Saccharomyces cerevisiae SRP72, Signal recognition particle subunit SRP72

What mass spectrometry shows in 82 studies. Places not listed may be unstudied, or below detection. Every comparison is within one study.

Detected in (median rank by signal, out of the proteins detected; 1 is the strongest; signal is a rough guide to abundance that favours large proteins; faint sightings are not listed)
cultured cells [rank 960 of 3200 (74 studies, middle half 740 to 1200)]
meiotic cells [rank 1100 of 2600 (1 study)]
colonies [rank 1700 of 2500 (1 study)]

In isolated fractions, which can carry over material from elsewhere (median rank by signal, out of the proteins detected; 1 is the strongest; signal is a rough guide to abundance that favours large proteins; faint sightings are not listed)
cultured cells, ribosomes [rank 180 of 1900 (1 study)]
cultured cells, chromatin [rank 310 of 4300 (2 studies, 250 to 380)]
cultured cells, carbonate-washed membranes [rank 530 of 2900 (1 study)]
cultured cells, crude membranes [rank 640 of 3500 (1 study)]
cultured cells, cytosol [rank 660 of 2600 (1 study)]
cultured cells, insoluble fraction [rank 750 of 3000 (2 studies, 740 to 760)]
cultured cells, nucleus [rank 800 of 3400 (1 study)]

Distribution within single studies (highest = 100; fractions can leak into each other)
fractions of cultured cells: cytosol 100, 6,000 g pellet 62, 3,000 g pellet 60, 1,000 g pellet 60, down to 24,000 g pellet 43

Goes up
sucrose gradient fractions of formaldehyde-crosslinked cytoplasmic extracts from Saccharomyces cerevisiae BY4741 cells | 0.45 mM H2O2 (15 min) vs untreated, monosome fraction | 2.8-fold (n=4)
Saccharomyces cerevisiae BY4741 cells | 2 h glycerol at 37°C vs glucose, wild type | 1.6-fold (n=4)

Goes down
Saccharomyces cerevisiae chemostat cultures at dilution rate 0.2 per hour | nitrogen limitation (C/N 30) vs carbon limitation | 1.6-fold (n=2)
Saccharomyces cerevisiae chemostat cultures at dilution rate 0.2 per hour | nitrogen limitation (C/N 50) vs carbon limitation | 1.9-fold (n=2)

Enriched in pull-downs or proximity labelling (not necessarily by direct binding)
anti-FLAG pull-downs from Saccharomyces cerevisiae cells | FLAG-tagged Jlp2 pull-down vs HA-tagged Jlp2 control | 17-fold (n=4)

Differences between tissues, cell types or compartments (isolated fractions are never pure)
high-speed sedimentation fractions of cross-linked lysate of Saccharomyces cerevisiae cells expressing Myc-tagged Tpk3 | pellet vs supernatant fraction, unstressed | 3-fold higher (n=3)
Saccharomyces cerevisiae cells expressing Elo3 bait grown in SCD complete medium | Elo3-isolated ER membranes vs whole cell lysate | 1.7-fold lower (n=3)
Saccharomyces cerevisiae cells expressing Rtn1 bait grown in SCD complete medium | Rtn1-isolated ER membranes vs whole cell lysate | 1.7-fold lower (n=3)